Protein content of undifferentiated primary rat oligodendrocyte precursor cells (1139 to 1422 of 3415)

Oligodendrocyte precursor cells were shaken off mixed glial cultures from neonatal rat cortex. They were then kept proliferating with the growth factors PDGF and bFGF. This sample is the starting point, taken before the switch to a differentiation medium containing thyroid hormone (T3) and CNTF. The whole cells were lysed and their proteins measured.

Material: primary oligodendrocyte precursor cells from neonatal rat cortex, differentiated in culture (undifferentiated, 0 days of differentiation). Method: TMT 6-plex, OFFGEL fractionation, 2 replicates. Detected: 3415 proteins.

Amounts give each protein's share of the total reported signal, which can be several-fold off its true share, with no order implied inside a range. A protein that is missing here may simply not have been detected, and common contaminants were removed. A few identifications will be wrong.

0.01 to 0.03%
• Abcf1
• Abhd12
• Acadm
• Acot1
• Actr1b
• Acy1a/Acy1b
• Adprhl2
• Afap1l2
• Agpat4
• Agps
• Aimp1
• Ak3
• Aldh6a1
• Alg2
• Ankrd17
• Anxa11
• Ap1m1
• Apoe
• App
• Appl1
• Arfgap2
• Arfgef1
• Arhgap35
• Arl2
• Arpc5
• Arsb
• Aspa
• Atg3
• Atp1b1
• Atp5f1d
• Atp6ap1
• Atp6v1f
• Bag6
• Baz1b
• Bcan
• Bclaf1
• Blmh
• Bpnt2
• Cadm2
• Calu
• Camk2d
• Cars
• Cbfb
• Cbx5
• Ccar1
• Cd81
• Cdc37
• Chmp5
• Chordc1
• Clasp1
• Clint1
• Cltb
• Cmas
• Cnbp
• Colgalt1
• Copg2
• Cops2
• Cops3
• Cops5
• Cpd
• Cpsf1
• Cst3
• Cstf3
• Ctps1
• Cul4a
• Cyp51a1
• Dbi
• Dcps
• Ddx19a
• Ddx39a
• Dip2c
• Dis3l2
• Dnaja1
• Dnajc10
• Dnph1
• Drg1
• Drg2
• Dusp3
• Dync1li1
• Dynll1
• Eif1a
• Eif3j
• Eif3m
• Eif4e
• Eif5
• Eif5b
• Elp1
• Emc2
• Enpp5
• Epn2
• Eps15l1
• Erc1
• Ergic1
• Fam120a
• Fam3c
• Fkbp1a
• Flot1
• Flot2
• Fv1
• G6pc
• Galc
• Galk1
• Galnt2
• Gap43
• Gclc
• Ghitm
• Git1
• Gjc3
• Gne
• Gps1
• Gripap1
• Gusb
• H1fx
• H2az1
• Hacl1
• Hgs
• Hk2
• Hm13
• Hmox2
• Hnrnph3
• Inppl1
• Ints3
• Kyat3
• Lactb
• Lims1
• Lnp
• LOC100363408
• LOC100365676
• LOC100911365
• LOC100911677
• LOC100912618
• LOC102553099
• LOC652956
• Lsamp
• Luc7l3
• Lxn
• Lypla1
• Mad2l1
• Mast3
• Mcts1
• Mia3
• Mogs
• Mpc1
• Mpp2
• Mtap
• Mtarc2
• Mtch1
• Mthfd1l
• Mtmr2
• Mtx1
• Myo18a
• Myo9b
• Nae1
• Nans
• Ncam2
• Nceh1
• Ndufb5
• Ndufc2
• Ndufv2
• Necap2
• Nhlrc2
• Nme1
• Nnt
• Nop56
• Nova2
• Nrdc
• Nup210
• Ola1
• Olig2
• Ovca2
• Oxct1
• Oxsr1
• Pacsin2
• Paip1
• Pcbp4
• Pcyt1a
• Pcyt2
• Pfdn1
• Pgam5
• Pgrmc1
• Pigs
• Plekha1
• Plrg1
• Plxnb3
• Poglut1
• Poldip2
• Polr2c
• Ppa1
• Ppm1g
• Ppp2cb
• Ppp4c
• Prkcb
• Psmd4
• Psmd9
• Psmg2
• Psph
• Ptms
• Pycr2
• Pycr3
• Qprt
• Rab12
• Rbm10
• Rbm8a
• Rbp1
• Rcc1
• Reep3
• RGD1563349
• RGD1564148
• Ric8a
• Rnmt
• Rpl27a
• Rps17
• Rps24
• Rraga
• Samm50
• Sardh
• Sarnp
• Sart3
• Scarb2
• Sccpdh
• Scfd1
• Sdf2
• Sec24c
• Sec61a1
• Sh3bgrl
• Sh3gl2
• Skic8
• Slc27a3
• Slc39a7
• Slc4a4
• Slc7a5
• Smad5/Smad1
• Smarca4
• Smpd1
• Snrpb2
• Snrpep2
• Snrpf
• Snx2
• Sod2
• Spcs2
• Src
• Srcin1
• Srp14
• Srp9
• Srrm2
• Srrt
• Stxbp3
• Surf4
• Swap70
• Synj1
• Tbc1d17
• Tbcd
• Telo2
• TFG
• Them6
• Tm9sf3
• Tm9sf4
• Tmed7
• Tmem106b
• Tmem33
• Tnpo1
• Tra2b
• Tsg101
• Tubb3
• Txndc5
• Uba6
• Ube2d2
• Ube2z
• Ube4b
• Ugdh
• Uqcr10
• Usp24
• Usp39
• Usp8
• Vac14
• Vapb
• Vps25
• Vti1b
• Washc1
• Wbp2
• Wdfy1
• Wdr77
• Wnk1
• Zfr